== Dihydroxyoctadecanoic acid ==

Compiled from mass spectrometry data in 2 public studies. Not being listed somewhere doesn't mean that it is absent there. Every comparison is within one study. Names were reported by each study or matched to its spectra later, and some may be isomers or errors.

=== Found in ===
* lung (Mus musculus)  1 study
* skeletal muscle (tibialis anterior) (Mus musculus)  1 study
* skeletal muscle (upper arm) (Mus musculus)  1 study
* liver (Mus musculus)  1 study